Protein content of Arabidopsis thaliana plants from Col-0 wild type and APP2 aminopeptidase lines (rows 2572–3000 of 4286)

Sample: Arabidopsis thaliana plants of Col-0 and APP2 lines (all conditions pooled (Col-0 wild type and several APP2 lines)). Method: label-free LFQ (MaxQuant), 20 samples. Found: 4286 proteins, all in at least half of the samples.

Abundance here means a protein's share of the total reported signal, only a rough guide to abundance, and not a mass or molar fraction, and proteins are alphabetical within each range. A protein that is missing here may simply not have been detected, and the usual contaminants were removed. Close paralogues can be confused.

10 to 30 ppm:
gene name	protein id	description
ACA10	Q9SZR1	Calcium-transporting ATPase 10, plasma membrane-type
ACA11	Q9M2L4	Putative calcium-transporting ATPase 11, plasma membrane-type
ACA8	Q9LF79	Calcium-transporting ATPase 8, plasma membrane-type
ACC1	Q38970	Acetyl-CoA carboxylase 1
ADF2	Q39251	Actin-depolymerizing factor 2
ADT2	Q9SSE7	Arogenate dehydratase/prephenate dehydratase 2, chloroplastic
ADT3	Q9ZUY3	Arogenate dehydratase 3, chloroplastic
AGT2	Q940M2	Alanine--glyoxylate aminotransferase 2 homolog 1, mitochondrial
AHASS2	Q9FFF4	Acetolactate synthase small subunit 2, chloroplastic
AIP1-2	Q9LV35	Actin-interacting protein 1-2
AIR9	F4IIU4	187-kDa microtubule-associated protein AIR9
AKR4C8	O80944	Aldo-keto reductase family 4 member C8
ALDH6B2	Q0WM29	Methylmalonate-semialdehyde dehydrogenase [acylating], mitochondrial
ALY2	Q8L719	THO complex subunit 4B
ALY3	Q94EH8	THO complex subunit 4C
ALY4	Q6NQ72	THO complex subunit 4D
AMT1-1	P54144	Ammonium transporter 1 member 1
AP4M	Q9SB50	AP-4 complex subunit mu
APS4	Q9S7D8	ATP sulfurylase 4, chloroplastic
APX6	Q8GY91	Putative L-ascorbate peroxidase 6
ARAC3	Q38912	Rac-like GTP-binding protein ARAC3
ARF3	P40940	ADP-ribosylation factor 3
ARP4	Q84M92	Actin-related protein 4
ASB1	Q42565	Anthranilate synthase beta subunit 1, chloroplastic
At1g01630	AT1G01630	Putative polyphosphoinositide binding protein
At1g02080	AT1G02080	Uncharacterized protein At1g02080
At1g05150	O23052	Uncharacterized TPR repeat-containing protein At1g05150
At1g06510	AT1G06510	Uncharacterized protein
At1g07750	AT1G07750	AT1G07750 protein
At1g11360	AT1G11360	UspA domain-containing protein
At1g13470	AT1G13470	(thale cress) hypothetical protein
At1g15730	AT1G15730	At1g15730/F7H2_7
AT1G16850.1_neo1	AT1G16850.1_neo1	
At1g21080	AT1G21080	At1g21080/T22I11_9
At1g23180	AT1G23180	ARM repeat superfamily protein
At1g24610	AT1G24610	(thale cress) hypothetical protein
At1g26850	B9DFI7	Probable methyltransferase PMT2
At1g27530	Q9SXC8	Ubiquitin-fold modifier-conjugating enzyme 1
At1g28600	Q94F40	GDSL esterase/lipase At1g28600
At1g29700	AT1G29700	(thale cress) hypothetical protein
At1g30470	AT1G30470	SIT4 phosphatase-associated family protein
At1g31730	Q8L7A9	AP-4 complex subunit epsilon
At1g33610	AT1G33610	Uncharacterized protein
At1g35340	AT1G35340	ATP-dependent protease La (LON) domain protein
At1g36280	AT1G36280	Adenylosuccinate lyase
At1g43190	Q6ICX4	Polypyrimidine tract-binding protein homolog 3
At1g48090	AT1G48090	Calcium-dependent lipid-binding family protein
At1g49740	AT1G49740	(thale cress) hypothetical protein
At1g49975	AT1G49975	AT1G49975 protein
AT1G51400.1_neo1	AT1G51400.1_neo1	
At1g51560	AT1G51560	CREG-like beta-barrel domain-containing protein
At1g52360	Q9C827	Coatomer subunit beta'-2
At1g55890	Q9LG23	Small ribosomal subunit protein mS78 (rPPR3a)
At1g56110	AT1G56110	homolog of nucleolar protein NOP56
At1g57770	AT1G57770	FAD/NAD(P)-binding oxidoreductase family protein
At1g64650	AT1G64650	Molybdate-anion transporter
At1g65010	F4I8B9	Putative WEB family protein At1g65010, chloroplastic
At1g69250	AT1G69250	Uncharacterized protein
At1g69510	AT1G69510	cAMP-regulated phosphoprotein 19-related protein
At1g77710	Q9CA23	Ubiquitin-fold modifier 1
At1g79260	O64527	Peroxynitrite isomerase Rv2717c
AT1G79530.1_neo1	AT1G79530.1_neo1	
At1g79720	AT1G79720	(thale cress) hypothetical protein
At2g18770	AT2G18770	Signal recognition particle receptor subunit beta
At2g19870	AT2G19870	rRNA methyltransferase 1, mitochondrial
AT2G21270	AT2G21270	ubiquitin fusion degradation 1
At2g23390	AT2G23390	Uncharacterized protein
At2g23820	AT2G23820	5'-deoxynucleotidase
At2g24280	AT2G24280	Alpha/beta-Hydrolases superfamily protein
At2g31490	AT2G31490	At2g31490
At2g32450	Q8S8L9	Uncharacterized TPR repeat-containing protein At2g32450
At2g32650	AT2G32650	At2g32650
At2g33180	AT2G33180	(thale cress) hypothetical protein
At2g33255	Q8RYE9	Haloacid dehalogenase-like hydrolase domain-containing protein At2g33255
AT2G34510.1_neo1	AT2G34510.1_neo1	
At2g37400	AT2G37400	Uncharacterized protein
At2g42310	AT2G42310	Uncharacterized protein
At2g42710	AT2G42710	Uncharacterized protein At2g42710
At2g44230	AT2G44230	At2g44230/F4I1.4
At2g44310	AT2G44310	(thale cress) hypothetical protein
At2g44760	AT2G44760	Dihydroorotate dehydrogenase (DUF3598)
At2g44870	AT2G44870	Expressed protein
At2g45060	AT2G45060	Alanine-tRNA ligase
At2g46100	AT2G46100	(thale cress) hypothetical protein
At2g47250	O22899	Probable pre-mRNA-splicing factor ATP-dependent RNA helicase DEAH3
AT2G47960.1	AT2G47960.1	
At3g01660	AT3G01660	At3g01660
At3g02420	AT3G02420	AT3g02420/F16B3_5
At3g02900	AT3G02900	Low-density receptor-like protein
AT3G04260.1_neo1	AT3G04260.1_neo1	plastid transcriptionally active 3, PIGMENT DEFECTIVE 324
At3g04830	AT3G04830	ER membrane protein complex subunit 2
At3g05180	Q9MAA1	GDSL esterase/lipase At3g05180
At3g05625	AT3G05625	At3g05625
At3g07010	Q9M8Z8	Probable pectate lyase 8
At3g07810	AT3G07810	Putative RNA-binding protein
At3g08943	AT3G08943	ARM repeat superfamily protein
At3g08947	AT3G08947	ARM repeat superfamily protein
At3g13560	Q94CD8	Glucan endo-1,3-beta-glucosidase 4
At3g15110	AT3G15110	At3g15110
AT3G15690.2_neo1	AT3G15690.2_neo1	biotin/lipoyl attachment domain containing 3, BCCP-Like Protein 2
AT3G16850	AT3G16850	Polygalacturonase Clade F 5
At3g18430	AT3G18430	Calcineurin b subunit (Protein phosphatase 2b regulatory subunit)-like protein
At3g18860	AT3G18860	Transducin family protein / WD-40 repeat family protein
At3g25150	AT3G25150	AT3g25150/MJL12_9
At3g29075	AT3G29075	Glycine-rich protein
AT3G44100.1_neo1	AT3G44100.1_neo1	
At3g45770	Q8LCU7	Enoyl-[acyl-carrier-protein] reductase, mitochondrial
At3g50270	AT3G50270	HXXXD-type acyl-transferase family protein
At3g51890	F4J5M9	Clathrin light chain 3
AT3G54200.1	AT3G54200.1	
At3g60810	AT3G60810	(thale cress) hypothetical protein
At3g61080	Q9LEW8	Protein-ribulosamine 3-kinase, chloroplastic
At3g62360	AT3G62360	Uncharacterized protein At3g62360
At3g63260	AT3G63260	non-specific serine/threonine protein kinase
At4g01130	Q9M153	GDSL esterase/lipase At4g01130
At4g01700	AT4G01700	Glycoside hydrolase family 19 catalytic domain-containing protein
At4g08280	AT4G08280	Glutaredoxin-like protein
AT4G10750.1_neo1	AT4G10750.1_neo1	
AT4G12290.2_neo1	AT4G12290.2_neo1	Copper Amine Oxidase
At4g12590	AT4G12590	ER membrane protein complex subunit 3
At4g15790	AT4G15790	Uncharacterized protein
AT4G16060.1_neo1	AT4G16060.1_neo1	
AT4G20760.2_neo1	AT4G20760.2_neo1	
At4g27390	AT4G27390	Uncharacterized protein AT4g27390
At4g28025	AT4G28025	Uncharacterized protein At4g28025
At4g28740	AT4G28740	LOW PSII ACCUMULATION-like protein
At4g29490	AT4G29490	Xaa-Pro dipeptidase
AT4G29520.1_neo1	AT4G29520.1_neo1	Sensitive to Salt1
AT4G30720.1_neo1	AT4G30720.1_neo1	PIGMENT DEFECTIVE 327
At4g33110	AT4G33110	S-adenosyl-L-methionine-dependent methyltransferases superfamily protein
At4g34480	Q9M069	Glucan endo-1,3-beta-glucosidase 7
At4g36530	AT4G36530	AT4G36530 protein
At4g36750	O23207	Probable NAD(P)H dehydrogenase (quinone) FQR1-like 2
At4g38550	AT4G38550	Phospholipase-like protein (PEARLI 4) family protein
AT4G38810.2	AT4G38810.2	CALCIUM SENSOR
At5g02740	AT5G02740	Uncharacterized protein At5g02740
At5g03430	AT5G03430	FAD synthase
At5g04440	AT5G04440	(thale cress) hypothetical protein
At5g08180	Q9LEY9	H/ACA ribonucleoprotein complex subunit 2-like protein
At5g10770	Q8S9J6	Aspartyl protease family protein At5g10770
At5g11680	AT5G11680	Classical AGP protein
At5g13200	Q9LYV6	GEM-like protein 5
At5g14120	AT5G14120	(thale cress) hypothetical protein
At5g14430	Q8VZV7	Probable methyltransferase PMT9
At5g17000	AT5G17000	2-alkenal reductase [NAD(P)(+)]
At5g19240	Q84VZ5	Uncharacterized GPI-anchored protein At5g19240
AT5G19290.1	AT5G19290.1	
At5g21105	AT5G21105	L-ascorbate oxidase
At5g22620	Q9FNJ9	Probable 2-carboxy-D-arabinitol-1-phosphatase
AT5G23760.1	AT5G23760.1	
At5g24460	AT5G24460	Uncharacterized protein
At5g24710	AT5G24710	Transducin/WD40-2 Protien
At5g37475	AT5G37475	Eukaryotic translation initiation factor 3 subunit J
At5g39590	AT5G39590	oxidation resistance 5
AT5G40490.1	AT5G40490.1	RNA-binding glycine-rich protein D5
At5g44400	Q9FKU8	Berberine bridge enzyme-like 26
At5g45510	Q8VZC7	Probable disease resistance protein At5g45510
At5g45950	Q9FJ41	GDSL esterase/lipase At5g45950
At5g46070	AT5G46070	GUANYLATE-BINDING PROTEIN-LIKE 3
At5g48020	AT5G48020	2-oxoglutarate (2OG) and Fe(II)-dependent oxygenase superfamily protein
At5g50100	Q8W485	Uncharacterized protein At5g50100, chloroplastic
AT5G50640.1	AT5G50640.1	
At5g52420	AT5G52420	PSI-INTERACTING ROOT-CELL ENRICHED 3
At5g53540	AT5G53540	AAA+ ATPase domain-containing protein
At5g53620	AT5G53620	DUF7725 domain-containing protein
At5g54750	AT5G54750	Trafficking protein particle complex subunit
At5g57700	AT5G57700	Sialidase domain-containing protein
AT5G57860.3	AT5G57860.3	
At5g58030	AT5G58030	Trafficking protein particle complex subunit
At5g58090	Q93Z08	Glucan endo-1,3-beta-glucosidase 6
At5g58110	AT5G58110	AT5g58110/k21l19_90
At5g58800	Q9LUX9	Probable NAD(P)H dehydrogenase (quinone) FQR1-like 3
At5g59910	P40283	Histone H2B.11
At5g62840	AT5G62840	Phosphoglycerate mutase family protein
At5g63180	Q93Z25	Probable pectate lyase 22
At5g64380	AT5G64380	fructose-bisphosphatase
At5g64400	AT5G64400	(thale cress) hypothetical protein
At5g66470	Q8VZ74	GTPase ERA-like, chloroplastic
ATR1	Q9SB48	NADPH--cytochrome P450 reductase 1
AXR1	P42744	NEDD8-activating enzyme E1 regulatory subunit AXR1
BAG4	Q8RX71	BAG family molecular chaperone regulator 4
BAM1	Q9LIR6	Beta-amylase 1, chloroplastic
BCB	Q07488	Blue copper protein
BETAB-AD	Q9SUS3	Beta-adaptin-like protein B
BGAL9	Q9SCV3	Beta-galactosidase 9
CAD8	Q02972	Cinnamyl alcohol dehydrogenase 8
CAR7	Q9SSL1	Protein C2-DOMAIN ABA-RELATED 7
CATHB2	Q93VC9	Cathepsin B-like protease 2
CB5-A	Q9FDW8	Cytochrome b5 isoform A
CBSX1	O23193	CBS domain-containing protein CBSX1, chloroplastic
CESA3	Q941L0	Cellulose synthase A catalytic subunit 3 [UDP-forming]
CHI1	P41088	Chalcone--flavanone isomerase 1
ChiC	O81862	Class V chitinase
CKA2	Q08466	Casein kinase II subunit alpha-2
CLASP	Q8RWY6	CLIP-associated protein
CLO/GFL	Q9LNC5	110 kDa U5 small nuclear ribonucleoprotein component CLO
CLSC5	Q8RWB7	Probable methyltransferase At1g29790
COG3	F4HQ84	Conserved oligomeric Golgi complex subunit 3
CPA	Q8VYF5	N-carbamoylputrescine amidase
CPK11	Q39016	Calcium-dependent protein kinase 11
CPK4	Q38869	Calcium-dependent protein kinase 4
CRK10	Q8GYA4	Cysteine-rich receptor-like protein kinase 10
CRR6	O82258	Protein CHLORORESPIRATORY REDUCTION 6, chloroplastic
CRR7	Q9FL87	Protein CHLORORESPIRATORY REDUCTION 7, chloroplastic
CRT3	O04153	Calreticulin-3
CSN3	Q8W575	COP9 signalosome complex subunit 3
CSP4	Q38896	Cold shock domain-containing protein 4
CYP19-4	Q8LDP4	Peptidyl-prolyl cis-trans isomerase CYP19-4
CYP21-4	Q9C835	Peptidyl-prolyl cis-trans isomerase CYP21-4
CYP71B2	O65788	Cytochrome P450 71B2
CYP79F1	Q949U1	Dihomomethionine N-hydroxylase
CYTB5-B	O48845	Cytochrome b5 isoform B
DDB1A	Q9M0V3	DNA damage-binding protein 1a
DEGP5	Q9SEL7	Protease Do-like 5, chloroplastic
DEGP7	Q8RY22	Protease Do-like 7
DELTA-OAT	Q9FNK4	Ornithine aminotransferase, mitochondrial
DGK3	Q8VZG1	Diacylglycerol kinase 3
DJA6	Q9SJZ7	Chaperone protein dnaJ A6, chloroplastic
DRG3	Q9SVA6	Developmentally-regulated G-protein 3
DRP1C	Q8LF21	Phragmoplastin DRP1C
DRP2A	Q9SE83	Dynamin-2A
DRP3B	Q8LFT2	Dynamin-related protein 3B
DSK2A	Q9SII9	Ubiquitin domain-containing protein DSK2a
EBM	Q75W54	Mannosylglycoprotein endo-beta-mannosidase
ECI2	O23299	Enoyl-CoA delta isomerase 2, peroxisomal
EGC2	Q9ZV52	EG45-like domain containing protein 2
EGY1	Q949Y5	Probable zinc metalloprotease EGY1, chloroplastic
EIF4G	Q76E23	Eukaryotic translation initiation factor 4G
ENO1	Q9C9C4	Enolase 1, chloroplastic
ENODL14	Q9SK27	Early nodulin-like protein 14
ENODL17	Q39131	Early nodulin-like protein 17
ENT1	Q8VXY7	Equilibrative nucleotide transporter 1
EPSIN1	Q8VY07	Clathrin interactor EPSIN 1
ERD3	Q94II3	Probable methyltransferase PMT21
EXL3	Q9FHM9	Protein EXORDIUM-like 3
EXO70A1	Q9LZD3	Exocyst complex component EXO70A1
FAP3	Q9C8L2	Fatty-acid-binding protein 3, chloroplastic
FER	Q9SCZ4	Receptor-like protein kinase FERONIA
FHIT	F4KEV7	Bifunctional bis(5'-adenosyl)-triphosphatase/adenylylsulfatase FHIT
FLOT1/FLOT2	Q501E6	Flotillin-like protein 1
FSD3	Q9FMX0	Superoxide dismutase [Fe] 3, chloroplastic
FTIP4	Q9C8H3	FT-interacting protein 4
FTSH11	Q9FGM0	ATP-dependent zinc metalloprotease FTSH 11, chloroplastic/mitochondrial
FUC1	Q8GW72	Alpha-L-fucosidase 1
FUC95A	Q8L7W8	Alpha-L-fucosidase 2
G6PD5	Q9LK23	Glucose-6-phosphate 1-dehydrogenase 5, cytoplasmic
GAUT1	Q9LE59	Polygalacturonate 4-alpha-galacturonosyltransferase
GAUT8	Q9LSG3	Galacturonosyltransferase 8
GAUT9	Q9FWA4	Probable galacturonosyltransferase 9
GC6	B0F9L4	Golgin candidate 6
GDH2	Q38946	Glutamate dehydrogenase 2
GER2	Q9LMU0	Putative GDP-L-fucose synthase 2
GET3D	Q6DYE4	ATPase GET3D, chloroplastic
GLCAK1	Q93ZC9	Glucuronokinase 1
GLDH	Q9SU56	L-galactono-1,4-lactone dehydrogenase, mitochondrial
GLL23	Q8W4H8	Inactive GDSL esterase/lipase-like protein 23
GLU2	Q9T0P4	Ferredoxin-dependent glutamate synthase 2, chloroplastic
GPP2	Q8VZP1	(DL)-glycerol-3-phosphatase 2
GSNAP	Q9SPE5	Gamma-soluble NSF attachment protein
GSTU7	Q9ZW24	Glutathione S-transferase U7
HAG2	Q9FJT8	Histone acetyltransferase type B catalytic subunit
HAT	Q9M2N5	Zinc finger BED domain-containing protein DAYSLEEPER
HEN2	Q9ZVW2	DExH-box ATP-dependent RNA helicase DExH10
HEXO1	A7WM73	Beta-hexosaminidase 1
HMGB2/HMGB3	O49596	High mobility group B protein 2
HOL3	Q6AWU6	Probable thiol methyltransferase 2
HSP70-4	Q9LHA8	Heat shock 70 kDa protein 4
IDH6	Q8LG77	Isocitrate dehydrogenase [NAD] catalytic subunit 6, mitochondrial
ILL4	O04373	IAA-amino acid hydrolase ILR1-like 4
IMPA4	O80480	Importin subunit alpha-4
IPS2	Q38862	Inositol-3-phosphate synthase isozyme 2
ITPK1	Q9SBA5	Inositol-tetrakisphosphate 1-kinase 1
JAL34	O04310	Jacalin-related lectin 34
KAT1	Q8LF48	3-ketoacyl-CoA thiolase 1, peroxisomal
KIN10	Q38997	SNF1-related protein kinase catalytic subunit alpha KIN10
KNAT4/KNAT3/KNAT5	P48001	Homeobox protein knotted-1-like 4
KTI5	Q9LMU2	Kunitz trypsin inhibitor 5
LA1	Q93ZV7	La protein 1
LACS8	Q9SJD4	Long chain acyl-CoA synthetase 8
LIP2	Q9SXP7	Octanoyltransferase LIP2, mitochondrial
LRR-RLK	C0LGN2	Probable leucine-rich repeat receptor-like serine/threonine-protein kinase At3g14840
LSM2	Q1H595	Sm-like protein LSM2
LSM3B	Q9C6K5	Sm-like protein LSM3B
LSM5	Q9FKB0	Sm-like protein LSM5
LUT2	Q38932	Lycopene epsilon cyclase, chloroplastic
LYSA1	Q949X7	Diaminopimelate decarboxylase 1, chloroplastic
MBD11	Q9LW00	Methyl-CpG-binding domain-containing protein 11
MBF1B	Q9LXT3	Multiprotein-bridging factor 1b
MBP1	Q9SAV0	Myrosinase-binding protein 1
MCCB	Q9LDD8	Methylcrotonoyl-CoA carboxylase beta chain, mitochondrial
MDAR4	Q9LK94	Monodehydroascorbate reductase 4, peroxisomal
MDH2	P57106	Malate dehydrogenase 2, cytoplasmic
MIC60	Q9ASV5	MICOS complex subunit MIC60, mitochondrial
MLP28	Q9SSK9	MLP-like protein 28
MOS11	Q9LZ08	Protein MODIFIER OF SNC1 11
MSR2	Q0WPA5	Protein MANNAN SYNTHESIS-RELATED 2
MT-CYB	P42792	Cytochrome b
MTN1	Q9T0I8	5'-methylthioadenosine nucleosidase
MVP1	Q7XA74	Inactive GDSL esterase/lipase-like protein 25
NAA10	Q9FKI4	N-terminal acetyltransferase A complex catalytic subunit NAA10
NAP1;1	Q9SZI2	Nucleosome assembly protein 1;1
NAPRT2	Q84WV8	Nicotinate phosphoribosyltransferase 2
NAT6	Q27GI3	Nucleobase-ascorbate transporter 6
NCER2	Q304B9	Neutral ceramidase 2
ndhA	Q37165	NAD(P)H-quinone oxidoreductase subunit 1, chloroplastic
NIFU1	Q93W77	NifU-like protein 1, chloroplastic
NIFU2	Q93W20	NifU-like protein 2, chloroplastic
NOL	Q8LEU3	Chlorophyll(ide) b reductase NOL, chloroplastic
NOP5-2	Q9MAB3	Probable nucleolar protein 5-2
NPF2.10	Q944G5	Protein NRT1/ PTR FAMILY 2.10
NRP1	Q9ZQ80	Nodulin-related protein 1
NSP5	Q93XW5	Thiohydroximate-O-sulfate sulfur/sulfate-lyase (nitrile-forming) NSP5
NUP98A	Q8RY25	Nuclear pore complex protein NUP98A
ORLIKE	Q8VYD8	Protein ORANGE-LIKE, chloroplastic
ORRM6	Q9FX45	Organelle RRM domain-containing protein 6, chloroplastic
OST1A	Q9SFX3	Dolichyl-diphosphooligosaccharide--protein glycosyltransferase subunit 1A
OVA9	Q8W4F3	Glutamine--tRNA ligase, cytoplasmic
P2	Q39173	NADP-dependent alkenal double bond reductase P2
P4H2	F4JAU3	Prolyl 4-hydroxylase 2
PAA2	B9DFX7	Copper-transporting ATPase PAA2, chloroplastic
PAE12	Q9SFF6	Pectin acetylesterase 12
PAF2	O23712	Proteasome subunit alpha type-1-B
PAI2	Q42527	N-(5'-phosphoribosyl)anthranilate isomerase 2, chloroplastic
PAP11	O81304	Probable plastid-lipid-associated protein 11, chloroplastic
PAT	Q9SIE1	Bifunctional aspartate aminotransferase and glutamate/aspartate-prephenate aminotransferase
PDAT1	Q9FNA9	Phospholipid:diacylglycerol acyltransferase 1
PDF1A	Q9FV53	Peptide deformylase 1A, chloroplastic/mitochondrial
PER71	Q43387	Peroxidase 71
PERK1	Q9LV48	Proline-rich receptor-like protein kinase PERK1
PEX22	Q9LSX7	Peroxisome biogenesis protein 22
PFD2	Q9LJ98	Prefoldin subunit 2
PFD3	P57741	Prefoldin subunit 3
PGM48	Q9LSC4	Plastoglobule-localized metallopeptidase 48, chloroplastic
PIN3	Q9S7Z8	Auxin efflux carrier component 3
PIRL4	Q9SVW8	Plant intracellular Ras-group-related LRR protein 4
PKP3	Q93Z53	Plastidial pyruvate kinase 3, chloroplastic
PLDDELTA	Q9C5Y0	Phospholipase D delta
PLDGAMMA1	Q9T053	Phospholipase D gamma 1
PLP2	O48723	Patatin-like protein 2
PMAT1	Q940Z5	Phenolic glucoside malonyltransferase 1
PME1	Q43867	Pectinesterase 1
PME18	Q1JPL7	Pectinesterase/pectinesterase inhibitor 18
POLA	Q9FHA3	DNA polymerase alpha catalytic subunit
PP2A2	Q07098	Serine/threonine-protein phosphatase PP2A-2 catalytic subunit
PRL1	Q42384	Protein pleiotropic regulatory locus 1
PRMT10	Q9MAT5	Protein arginine N-methyltransferase PRMT10
PRMT11	Q9SU94	Protein arginine N-methyltransferase 1.1
PROC1	P54904	Pyrroline-5-carboxylate reductase
PRP19A	Q94BR4	Pre-mRNA-processing factor 19 homolog 1
PRS5	O64888	Ribose-phosphate pyrophosphokinase 5, chloroplastic
PYD3	Q8H183	Beta-ureidopropionase
RABD2A	P28188	Ras-related protein RABD2a
RABE1A	O24466	Ras-related protein RABE1a
RAD52-1	Q9FVV7	DNA repair RAD52-like protein 1, mitochondrial
RAE1	Q38942	Protein RAE1
RALFL34	Q9FHA6	Protein RALF-like 34
RANBP1C	P92985	Ran-binding protein 1 homolog c
RBG5	Q9C909	Glycine-rich RNA-binding protein 5, mitochondrial
RBP47B	Q0WW84	Polyadenylate-binding protein RBP47B
RFS5	Q9FND9	Probable galactinol--sucrose galactosyltransferase 5
RHIP1	Q84K90	RGS1-HXK1-interacting protein 1
RKL1	Q9LP77	Probable inactive receptor kinase At1g48480
RPI4	Q9FI13	Probable ribose-5-phosphate isomerase 4, chloroplastic
RPL13AD	Q9FKC0	Large ribosomal subunit protein uL13w
RPL36A	O80929	Large ribosomal subunit protein eL36z
RPL39A	P51424	Large ribosomal subunit protein eL39z/eL39x
RPN3B	Q9LQR8	26S proteasome non-ATPase regulatory subunit 3 homolog B
rpoC1	P56763	DNA-directed RNA polymerase subunit beta'
RPP2D	Q9LXM8	Large ribosomal subunit protein P2w
RPS16A	Q9SK22	Small ribosomal subunit protein uS9z
RPS17D	Q9LZ17	Small ribosomal subunit protein eS17w
RPS4D	Q8VYK6	Small ribosomal subunit protein eS4x
RTNLB2	Q9SUT9	Reticulon-like protein B2
SBT3.13	Q8GUK4	Subtilisin-like protease SBT3.13
SDP6	Q9SS48	Glycerol-3-phosphate dehydrogenase SDP6, mitochondrial
SDR	Q9ZW19	Tropinone reductase homolog At2g29360
SEC10a	X5JA13	Exocyst complex component SEC10a
SEC23A	Q84WV4	Protein transport protein SEC23 A
SEC24C	Q9M081	Protein transport protein SEC24 C
SEC3A/SEC3B	Q9SX85	Exocyst complex component SEC3A
SFH14	F4K6D3	Phosphatidylinositol/phosphatidylcholine transfer protein SFH14
SNX1	Q9FG38	Sorting nexin 1
SOT12	P52839	Cytosolic sulfotransferase 12
SPHK2	F2Y4A3	Sphingosine kinase 2
SRF7	Q9LUL4	Protein STRUBBELIG-RECEPTOR FAMILY 7
SRK2G/SRK2H	P43292	Serine/threonine-protein kinase SRK2G
SRP-54C	P49967	Signal recognition particle subunit SRP54 3
SRP19	Q943Z6	Signal recognition particle 19 kDa protein
SS3	F4IAG2	Starch synthase 3, chloroplastic/amyloplastic
SSL10	Q4V3D9	Protein STRICTOSIDINE SYNTHASE-LIKE 10
SSU2	Q9ZW84	3-isopropylmalate dehydratase small subunit 2
STN8	Q9LZV4	Serine/threonine-protein kinase STN8, chloroplastic
STP1	P23586	Sugar transport protein 1
SUC2	Q39231	Sucrose transport protein SUC2
SYP32	Q9LK09	Syntaxin-32
SYT5	Q8L706	Synaptotagmin-5
TFCA	O04350	Tubulin-folding cofactor A
TIC20-II	O82251	Protein TIC 20-II, chloroplastic
TIM17-2	Q9SP35	Mitochondrial import inner membrane translocase subunit TIM17-2
TIM23-2	Q38820	Mitochondrial import inner membrane translocase subunit TIM23-2
TIP2-2	Q41975	Probable aquaporin TIP2-2
TMN1	Q940G0	Transmembrane 9 superfamily member 1
TMN11	Q9FYQ8	Transmembrane 9 superfamily member 11
TMN12	F4JRE0	Transmembrane 9 superfamily member 12
TMN8	F4KIB2	Transmembrane 9 superfamily member 8
TOL1	Q9LFL3	TOM1-like protein 1
TPL	Q94AI7	Protein TOPLESS
TTL	Q9LVM5	Uric acid degradation bifunctional protein TTL
U2B''/At1g06960	O22922	U2 small nuclear ribonucleoprotein B''
UAH	Q8VXY9	Ureidoglycolate hydrolase
UGE1	Q42605	Bifunctional UDP-glucose 4-epimerase and UDP-xylose 4-epimerase 1
UGGT	Q0WL80	UDP-glucose:glycoprotein glucosyltransferase
UGT71C4	Q9LML6	Flavonol 3-O-glucosyltransferase UGT71C4
UGT74F2	O22822	UDP-glycosyltransferase 74F2
UGT76E11	Q9SNB1	UDP-glycosyltransferase 76E11
UGT87A1	O64732	UDP-glycosyltransferase 87A1
UXS1	Q8VZC0	UDP-glucuronic acid decarboxylase 1
VAMP711	O49377	Vesicle-associated membrane protein 711
VPS26A	Q9FJD0	Vacuolar protein sorting-associated protein 26A
VPS35A	Q7X659	Vacuolar protein sorting-associated protein 35A
VTE1	Q94FY7	Tocopherol cyclase, chloroplastic
WDL4	Q9SJ62	Protein WVD2-like 4
WPP2	Q9C500	WPP domain-containing protein 2
XK1	Q8L794	D-ribulose kinase
XPO1	Q9SMV6	Protein EXPORTIN 1A
XTH24	P24806	Xyloglucan endotransglucosylase/hydrolase protein 24
ycf3	P61843	Photosystem I assembly protein Ycf3
YLMG1-2	Q9SUE0	YlmG homolog protein 1-2, chloroplastic
ZFN1	Q8GXX7	Zinc finger CCCH domain-containing protein 33